**Homo sapiens Ankyrin-2 (ANK2) (entries 1 to 275 of 550)**

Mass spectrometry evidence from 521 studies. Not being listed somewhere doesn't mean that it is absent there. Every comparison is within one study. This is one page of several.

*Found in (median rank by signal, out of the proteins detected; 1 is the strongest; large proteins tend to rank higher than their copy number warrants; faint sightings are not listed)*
  iPSC-derived neural cells [no. 68 of 8300 (1 study)]
  iPSC-derived neuronal cells [no. 67 of 7600 (1 study)]
  hippocampal graft (Homo sapiens with Mus musculus) [no. 73 of 7600 (1 study)]
  dorsolateral prefrontal cortex [no. 59 of 2800 (1 study)]
  prefrontal cortex [no. 66 of 1600 (3 studies, 20 to 220)]
  cortical organoids [no. 120 of 4900 (4 studies, 21 to 1600)]
  motor cortex [no. 97 of 3000 (1 study)]
  glioblastoma tumor [no. 130 of 3100 (1 study)]
  subplate [no. 71 of 830 (1 study)]
  hippocampus [no. 160 of 4100 (4 studies, 27 to 360)]
  midbrain organoids [no. 180 of 4400 (2 studies, 120 to 240)]
  perirhinal cortex [no. 200 of 4900 (1 study)]
  pluripotent stem cell-derived neurons [no. 190 of 4100 (1 study)]
  middle temporal gyrus [no. 180 of 3200 (1 study)]
  cerebellum [no. 190 of 3700 (5 studies, 31 to 610)]
  spinal cord [no. 95 of 820 (1 study)]
  frontal cortex [no. 210 of 3500 (6 studies, 25 to 440)]
  amygdala [no. 140 of 1700 (1 study)]
  entorhinal cortex [no. 240 of 4800 (1 study)]
  cerebral cortex [no. 250 of 4600 (6 studies, 60 to 340)]
  sensorimotor cortex [no. 210 of 3200 (1 study)]
  CA1 region of hippocampus [no. 280 of 5300 (1 study)]
  temporal artery [no. 260 of 4200 (1 study)]
  olfactory bulb [no. 220 of 3000 (2 studies, 100 to 340)]
  lens [no. 120 of 880 (2 studies, 110 to 140)]
  temporal lobe [no. 270 of 3800 (1 study)]
  white matter [no. 200 of 2000 (6 studies, 30 to 480)]
  premotor cortex [no. 280 of 3700 (1 study)]
  parietal cortex [no. 290 of 3700 (1 study)]
  brain [no. 300 of 3800 (7 studies, 74 to 510)]
  kidney tubulointerstitium [no. 420 of 6800 (1 study)]
  temporal cortex [no. 350 of 4800 (2 studies, 190 to 520)]
  Purkinje cells [no. 310 of 3400 (1 study)]
  striatum [no. 160 of 840 (1 study)]
  occipital cortex [no. 350 of 3800 (1 study)]
  iPSC-derived astrocytes (Homo sapiens with JC polyomavirus) [no. 500 of 7600 (1 study)]
  dentate gyrus [no. 420 of 4900 (1 study)]
  medulla oblongata [no. 330 of 2900 (1 study)]
  UPMM2 cells [no. 340 of 3000 (1 study)]
  induced neurons [no. 480 of 5900 (5 studies, 130 to 1300)]
  MEL202 R625G-DEG cells [no. 560 of 7900 (1 study)]
  cerebellar white matter [no. 190 of 890 (1 study)]
  differentiated neural progenitor cells [no. 500 of 5900 (1 study)]
  cerebellar cortex [no. 220 of 1100 (2 studies, 120 to 310)]
  substantia nigra [no. 390 of 3200 (4 studies, 16 to 740)]
  occipital artery [no. 460 of 4200 (1 study)]
  brainstem [no. 460 of 4000 (1 study)]
  craniopharyngioma [no. 450 of 3600 (1 study)]
  retina [no. 480 of 4100 (2 studies, 160 to 800)]
  brain parenchyma [no. 180 of 570 (1 study)]
  UPMM3 cells [no. 440 of 3200 (1 study)]
  dorsal subventricular zone [no. 220 of 770 (1 study)]
  Mast97 cells [no. 760 of 8700 (1 study)]
  right atrium [no. 590 of 5200 (2 studies, 460 to 710)]
  iPSC-derived neurons [no. 690 of 6800 (6 studies, 160 to 3200)]
  NB1 cells [no. 780 of 8300 (2 studies, 17 to 1500)]
  glioblastoma [no. 560 of 4300 (6 studies, 190 to 3000)]
  pancreatic neuroendocrine neoplasm [no. 710 of 7000 (1 study)]
  MAST109 cells [no. 800 of 8700 (1 study)]
  blood [no. 510 of 3400 (1 study)]
  high-grade glioma [no. 540 of 3500 (2 studies, 490 to 590)]
  cerebral arteries [no. 190 of 430 (1 study)]
  mitral valve [no. 530 of 3000 (1 study)]
  medial ganglionic eminence [no. 280 of 760 (1 study)]
  left ventricle [no. 720 of 5000 (3 studies, 670 to 1300)]
  left atrium [no. 740 of 5300 (1 study)]
  heart left ventricle [no. 660 of 4000 (4 studies, 520 to 790)]
  kidney tubular epithelial cells [no. 1000 of 9200 (1 study)]
  SK-N-BE(2) cells (Homo sapiens with Human alphaherpesvirus 3) [no. 810 of 5600 (1 study)]
  brain capillary [no. 220 of 390 (1 study)]
  kidney cortex [no. 770 of 4600 (2 studies, 520 to 1000)]
  D283 Med cells [no. 1200 of 9600 (1 study)]
  cerebral organoids [no. 930 of 5700 (8 studies, middle half 700 to 1400)]
  lateral ganglionic eminence [no. 350 of 770 (1 study)]
  embryoid bodies [no. 1100 of 7200 (1 study)]
  LGG275 astrocytoma cells [no. 970 of 5300 (1 study)]
  KCNR cells [no. 1300 of 8700 (1 study)]
  left atrial appendage [no. 640 of 2200 (1 study)]
  iris [no. 720 of 2800 (1 study)]
  dermis [no. 710 of 2500 (2 studies, 550 to 870)]
  lymph node [no. 640 of 2000 (1 study)]
  meninges [no. 750 of 2800 (2 studies, 110 to 1400)]
  cortical neurons [no. 680 of 2200 (1 study)]
  GSC456 glioblastoma stem cells [no. 1200 of 7000 (1 study)]
  iPSC-derived cardiomyocytes [no. 1200 of 6000 (7 studies, 640 to 3900)]
  synovial membrane [no. 1300 of 7000 (1 study)]
  neural retina [no. 460 of 810 (1 study)]
  anterior lens capsule [no. 1200 of 5500 (1 study)]
  thyroid [no. 720 of 1900 (3 studies, 380 to 970)]
  testis [no. 1300 of 5700 (1 study)]
  spleen [no. 940 of 3200 (1 study)]
  synovial fibroblasts [no. 1300 of 6000 (1 study)]
  meningioma [no. 690 of 1600 (2 studies, 540 to 830)]
  ReN-derived astrocytes [no. 840 of 2300 (1 study)]
  right atrial appendage [no. 1100 of 3900 (1 study)]
  paraganglioma [no. 1100 of 3500 (1 study)]
  adrenal medulla [no. 890 of 2400 (1 study)]
  choroid plexus organoids [no. 1400 of 6300 (1 study)]
  stem cell-derived cardiomyocyte aggregates [no. 1100 of 4000 (1 study)]
  medulloblastoma [no. 1600 of 7700 (2 studies, 1500 to 1700)]
  renal proximal tubular epithelial cells [no. 1600 of 7500 (1 study)]
  CHP-212 cells [no. 800 of 1900 (1 study)]
  renal proximal tubular epithelial cells (Homo sapiens with BK polyomavirus) [no. 1600 of 7500 (1 study)]
  iPSC-derived astrocytes [no. 1500 of 6900 (3 studies, 770 to 3200)]
  tonsil [no. 1300 of 5000 (1 study)]
  pancreatic cancer cells [no. 1300 of 5100 (2 studies, 780 to 1900)]
  cardiac organoids [no. 1400 of 5200 (2 studies, 1100 to 1700)]
  medulloblastoma tumor [no. 1700 of 8300 (1 study)]
  SH-SY5Y cells [no. 1600 of 7100 (13 studies, middle half 1100 to 2500)]
  colon submucosa/wall [no. 1000 of 3000 (1 study)]
  bone marrow mesenchymal stromal cells [no. 1500 of 5800 (1 study)]
  dental pulp stem cells [no. 1300 of 4400 (1 study)]
  cardiac microtissue [no. 1100 of 3300 (1 study)]
  muscle-tendon tissue [no. 1000 of 3000 (1 study)]
  melanoma [no. 1700 of 7300 (3 studies, 1300 to 2400)]
  stem cell-derived cerebral organoids [no. 1500 of 5600 (1 study)]
  SK-MEL-28 cells [no. 2000 of 11000 (1 study)]
  foreskin fibroblasts [no. 1700 of 7200 (1 study)]
  subcutaneous adipose tissue [no. 1200 of 3900 (2 studies, 1000 to 1500)]
  92-1 cells [no. 1100 of 2900 (1 study)]
  skull bone marrow [no. 1300 of 4300 (1 study)]
  iPSC-derived cortical neurons [no. 1500 of 5500 (2 studies, 18 to 3000)]
  thoracic aorta [no. 1700 of 6800 (1 study)]
  IMR-32 cells [no. 1200 of 3200 (1 study)]
  iPSC-derived dopaminergic neurons [no. 1900 of 8800 (1 study)]
  patient-derived glioblastoma cells [no. 1300 of 4100 (1 study)]
  pheochromocytoma cells [no. 1300 of 3600 (1 study)]
  aortic valve [no. 1300 of 3800 (1 study)]
  heart [no. 1300 of 3500 (4 studies, 580 to 2600)]
  embryonic stem cells [no. 2000 of 9300 (2 studies, 1800 to 2300)]
  iPSC-derived cardiac cells [no. 1800 of 6800 (1 study)]
  U-87 MG cells [no. 1800 of 7400 (3 studies, 1700 to 3800)]
  skin [no. 1300 of 3700 (5 studies, 990 to 2400)]
  A-498 cells [no. 1900 of 7400 (1 study)]
  brain organoids (Homo sapiens with Oropouche virus) [no. 1600 of 5200 (1 study)]
  breast [no. 1600 of 5000 (2 studies, 40 to 3100)]
  kidney tubules [no. 1600 of 5000 (1 study)]
  COR-L24 cells [no. 2100 of 8500 (1 study)]
  UPMD2 cells [no. 1300 of 3200 (1 study)]
  pelvis [no. 1700 of 5400 (1 study)]
  anus [no. 1200 of 2600 (1 study)]
  iPSC-derived cardioids [no. 1600 of 4600 (1 study)]
  adrenal gland [no. 1900 of 6300 (3 studies, 1500 to 3300)]
  ARPE-19 cells [no. 2200 of 8300 (1 study)]
  HT-29 cells [no. 2300 of 9400 (2 studies, 2300 to 2400)]
  vertebra [no. 1800 of 5700 (1 study)]
  skeletal muscle myotubes [no. 1400 of 3400 (2 studies, 560 to 2300)]
  Ewing sarcoma cells [no. 2100 of 7300 (1 study)]
  LM2 cells [no. 2100 of 7400 (1 study)]
  left ventricle myocardium [no. 1300 of 2700 (2 studies, 1200 to 1400)]
  kidney [no. 1600 of 4200 (4 studies, 1200 to 2100)]
  NCI-H660 cells [no. 2400 of 9500 (1 study)]
  skeletal muscle [no. 1400 of 3000 (9 studies, middle half 1100 to 1400)]
  NBL-S cells [no. 1600 of 3900 (1 study)]
  SU.86.86 cells [no. 2300 of 7900 (1 study)]
  skull [no. 1700 of 4200 (2 studies)]
  RH36 cells [no. 1700 of 4300 (1 study)]
  cultured adipocytes [no. 2000 of 6000 (1 study)]
  LS1034 cells [no. 2300 of 7900 (1 study)]
  granulosa cells [no. 1800 of 4600 (1 study)]
  colon [no. 1500 of 3300 (4 studies, 550 to 2100)]
  mesenchymal stem cells [no. 2200 of 6900 (2 studies, 1700 to 2700)]
  cancer-associated fibroblasts [no. 2200 of 6700 (2 studies, 600 to 3800)]
  myocardium [no. 1400 of 2800 (1 study)]
  lung [no. 2300 of 7100 (2 studies, 2000 to 2700)]
  visceral adipose tissue [no. 1400 of 2400 (2 studies, 1200 to 1500)]
  right ventricle myocardium [no. 1500 of 2600 (1 study)]
  trigeminal ganglion [no. 1400 of 2300 (1 study)]
  HT-1080 cells [no. 2700 of 8900 (1 study)]
  lentoid bodies [no. 2700 of 8700 (1 study)]
  skeletal muscle fibers [no. 1400 of 2400 (3 studies, 1300 to 1500)]
  iPSC-derived midbrain dopaminergic neurons [no. 2400 of 6800 (2 studies, 610 to 4200)]
  KYSE-270 cells [no. 2700 of 8300 (1 study)]
  TT cells [no. 2700 of 8100 (1 study)]
  intestine [no. 1500 of 2600 (1 study)]
  colorectal tumor [no. 3100 of 10000 (1 study)]
  interventricular septum [no. 2300 of 5400 (1 study)]
  frontal lobe [no. 1700 of 3000 (1 study)]
  BT-474 cells [no. 2800 of 8000 (2 studies, 2400 to 3100)]
  pancreas [no. 2300 of 5500 (2 studies, 2100 to 2400)]
  pluripotent stem cells [no. 2300 of 5600 (1 study)]
  Hep3B2.1-7 cells [no. 2500 of 6600 (1 study)]
  coronary artery smooth muscle cells [no. 1900 of 3600 (2 studies, 1300 to 2400)]
  SK-N-BE(2) cells [no. 2600 of 6600 (2 studies, 590 to 4500)]
  RD cells [no. 2800 of 7700 (2 studies, 2400 to 3200)]
  SW480 cells [no. 2800 of 7800 (2 studies, 2200 to 3500)]
  H4 cells [no. 2300 of 5100 (1 study)]
  ventricular zone [no. 1600 of 2600 (1 study)]
  teratoma [no. 1900 of 3400 (1 study)]
  HEK293 cells [no. 2800 of 7200 (25 studies, middle half 2500 to 3600)]
  placental villi [no. 1900 of 3200 (1 study)]
  iPSC-derived retinal pigment epithelium [no. 2900 of 7600 (1 study)]
  1321N1 cells [no. 3500 of 11000 (1 study)]
  HEK293T cells [no. 2800 of 7100 (19 studies, middle half 2300 to 3600)]
  placental villi (Homo sapiens with Zika virus) [no. 1900 of 3200 (1 study)]
  liver [no. 2500 of 5400 (6 studies, 1700 to 4900)]
  dermal fibroblasts [no. 2600 of 5800 (5 studies, 1300 to 3400)]
  SNU-423 cells [no. 2800 of 6600 (1 study)]
  valve interstitial cells [no. 3000 of 7600 (1 study)]
  telencephalic organoids [no. 2700 of 5900 (1 study)]
  BE(2)-C cells [no. 2600 of 5400 (2 studies, 2000 to 3100)]
  MO3.13 cells [no. 2000 of 3100 (1 study)]
  fibroblastic foci [no. 1900 of 2700 (1 study)]
  NLF cells [no. 2200 of 3600 (1 study)]
  MDA-MB-231 cells [no. 2700 of 5400 (10 studies, middle half 1900 to 3500)]
  RCC4 cells [no. 2900 of 6300 (1 study)]
  retinal pigment epithelium [no. 3100 of 7100 (1 study)]
  urothelial cells [no. 3200 of 7500 (1 study)]
  aortic smooth muscle cells [no. 2700 of 5300 (1 study)]
  QH cells [no. 2200 of 3500 (1 study)]
  A375 cells [no. 3000 of 6700 (2 studies, 2900 to 3100)]
  Expi293F cells [no. 2200 of 3400 (1 study)]
  HSC-6 cells [no. 2100 of 3200 (1 study)]
  skin fibroblasts [no. 2300 of 3800 (5 studies, 1500 to 3100)]
  A2780 cells [no. 3300 of 7600 (2 studies, 2300 to 4200)]
  endometrium [no. 2400 of 4000 (1 study)]
  AGS cells [no. 2800 of 5300 (3 studies, 2300 to 3500)]
  Panc-1 cells [no. 3200 of 7000 (2 studies, 1700 to 4700)]
  A673 cells [no. 2900 of 5900 (2 studies, 1600 to 4300)]
  NCI-H292 cells [no. 3000 of 6000 (1 study)]
  1BR3-hTERT cells [no. 3400 of 7400 (1 study)]
  Flp-In T-REx 293 cells [no. 3600 of 8300 (1 study)]
  colon mucosa [no. 2600 of 4600 (2 studies, 2600 to 2700)]
  THP-1 macrophages [no. 2500 of 4000 (2 studies, 420 to 4600)]
  HaCaT cells [no. 3700 of 9000 (2 studies, 2900 to 4600)]
  urothelial cells (Homo sapiens with BK polyomavirus) [no. 3400 of 7500 (1 study)]
  dermal microvascular endothelial cells [no. 3200 of 6500 (1 study)]
  pancreatic tumor [no. 3600 of 8200 (2 studies, 3500 to 3800)]
  tumor [no. 3200 of 6200 (1 study)]
  induced pluripotent stem cells [no. 3600 of 7800 (10 studies, middle half 2300 to 4400)]
  HepG2 cells [no. 3500 of 7200 (12 studies, middle half 2800 to 4500)]
  myotubes [no. 2800 of 4800 (1 study)]
  esophagus [no. 2800 of 4700 (2 studies, 2200 to 3500)]
  MEG-01 cells [no. 3600 of 7300 (2 studies, 2300 to 4900)]
  HD-MB03 cells [no. 2800 of 4300 (2 studies, 2100 to 3500)]
  colorectal cancer organoids [no. 3400 of 6400 (1 study)]
  Jurkat cells [no. 3900 of 8400 (3 studies, 2700 to 5500)]
  dermal lymphatic endothelial cells [no. 2900 of 4600 (1 study)]
  ovarian tumor [no. 3700 of 7700 (2 studies, 3400 to 4000)]
  neural stem cells [no. 3900 of 8400 (2 studies, 3500 to 4300)]
  soleus muscle [no. 2900 of 4700 (2 studies, 2200 to 3600)]
  HAP1 cells [no. 3600 of 7000 (5 studies, 1100 to 5000)]
  iPSC-derived midbrain progenitor cells [no. 3500 of 6700 (1 study)]
  iPSC-derived myoblasts [no. 3300 of 5700 (1 study)]
  Caco-2 cells [no. 3100 of 5200 (1 study)]
  trophectoderm-like cells [no. 4000 of 8600 (1 study)]
  articular chondrocytes [no. 3700 of 7200 (1 study)]
  hepatic stellate cells [no. 3500 of 6400 (1 study)]
  urinary bladder [no. 3000 of 4600 (1 study)]
  OVCAR-3 cells [no. 4100 of 8700 (2 studies, 3500 to 4600)]
  RKO cells [no. 3800 of 7400 (1 study)]
  MDA-MB-468 cells [no. 4600 of 11000 (1 study)]
  LS180 cells [no. 4600 of 11000 (1 study)]
  Huh7 cells [no. 4100 of 8600 (4 studies, 3500 to 5100)]
  diffuse intrinsic pontine glioma cells [no. 2900 of 4100 (1 study)]
  hTERT RPE-1 cells [no. 4000 of 7800 (2 studies, 3100 to 5000)]
  MCF7 cells [no. 4000 of 7600 (4 studies, 370 to 5100)]
  T-REx-293 cells [no. 3800 of 7100 (2 studies, 3400 to 4300)]
  vertebra bone marrow [no. 3400 of 5400 (1 study)]
  cultured breast cell line [no. 3800 of 6900 (1 study)]
  HEK293 Flp-In cells [no. 4300 of 8400 (1 study)]
  cancer cell lines [no. 4000 of 7300 (1 study)]
  iPSC-derived macrophages [no. 4500 of 9100 (1 study)]
  Huh7 cells (Homo sapiens with MERS coronavirus) [no. 3900 of 6900 (1 study)]
  K029A cells [no. 3700 of 6300 (1 study)]
  Hs 578T cells [no. 3600 of 5800 (1 study)]
  GAMG cells [no. 4100 of 7400 (1 study)]
  MNT-1 cells [no. 3600 of 5800 (2 studies, 2400 to 4800)]
  metastatic pancreatic ductal adenocarcinoma tumor [no. 4000 of 7000 (1 study)]
  neurons [no. 3700 of 5800 (1 study)]
  HFFF-TERT fibroblasts [no. 3700 of 5700 (1 study)]
  MDA-MB-231-LM2 cells [no. 3700 of 5600 (1 study)]
  pancreatic islets [no. 4100 of 6900 (1 study)]
  fibroblasts [no. 3800 of 5700 (2 studies, 2900 to 4600)]
  Huh7 cells (Homo sapiens with SARS coronavirus) [no. 4000 of 6500 (1 study)]